== Omega-amidase NIT2 (NIT2), Macaca mulatta ==

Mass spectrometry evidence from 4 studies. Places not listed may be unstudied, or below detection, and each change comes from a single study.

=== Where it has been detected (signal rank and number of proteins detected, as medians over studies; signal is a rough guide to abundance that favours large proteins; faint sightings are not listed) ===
kidney  no. 200 of 5900 (1 study)
adrenal gland  no. 570 of 7100 (1 study)
aortic arch  no. 510 of 4800 (1 study)
cecum  no. 690 of 6500 (1 study)
thyroid gland  no. 630 of 5000 (1 study)
carotid artery  no. 640 of 4500 (1 study)
skeletal muscle  no. 440 of 2000 (1 study)
fallopian tube  no. 810 of 6400 (1 study)
duodenum  no. 800 of 5900 (1 study)
stomach  no. 940 of 6600 (1 study)
facial skin  no. 680 of 3400 (1 study)
femoral artery  no. 700 of 3500 (1 study)
ileocecum  no. 880 of 5300 (1 study)
lung  no. 960 of 6200 (1 study)
heart  no. 710 of 3300 (1 study)
seminal plasma  no. 500 of 1600 (1 study)
skin of back  no. 920 of 5300 (1 study)
hypothalamus  no. 1100 of 6100 (1 study)
pituitary gland  no. 1200 of 7200 (1 study)
ovary  no. 930 of 4400 (1 study)
hippocampus  no. 1100 of 5800 (1 study)
pancreas  no. 1100 of 5300 (1 study)
spleen  no. 1200 of 6400 (1 study)
femoral vein  no. 900 of 3300 (1 study)
supramarginal gyrus  no. 1300 of 6200 (1 study)
thymus  no. 1400 of 6800 (1 study)
uterus  no. 1300 of 4800 (1 study)
superior temporal gyrus  no. 1400 of 6000 (1 study)
entorhinal cortex  no. 680 of 1300 (1 study)
frontal pole  no. 1600 of 6000 (1 study)
primary visual cortex  no. 800 of 1200 (1 study)

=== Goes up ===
gestation day 135 vs day 85 — albumin-depleted amniotic fluid from pregnant rhesus macaques — 1.5x (n=7)